Sus scrofa N-glycanase 1 (NGLY1)

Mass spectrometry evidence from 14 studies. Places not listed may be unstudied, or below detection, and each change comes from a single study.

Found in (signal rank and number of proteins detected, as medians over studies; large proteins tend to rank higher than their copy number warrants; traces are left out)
jejunum  no. 920 of 3500 (1 study)
sperm  no. 930 of 1700 (1 study)
endometrium  no. 1700 of 5100 (1 study)
sperm  no. 1000 of 1800 (1 study)
pancreas  no. 2100 of 6900 (1 study)
pancreatic ductal organoids  no. 2500 of 8300 (1 study)
granulosa cells  no. 1900 of 4300 (1 study)
longissimus dorsi muscle  no. 2300 of 5100 (1 study)
pituitary gland  no. 2700 of 6400 (1 study)
liver  no. 2600 of 5600 (1 study)
anterior pituitary cells  no. 2900 of 6400 (1 study)
caudate nucleus  no. 2600 of 5100 (1 study)
lung  no. 2800 of 4600 (1 study)
lung  no. 3500 of 6100 (1 study)

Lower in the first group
6 months vs 0 months old, large-body Lijiang pigs — longissimus dorsi muscle of large-body Lijiang pigs — 1.8-fold (n=3)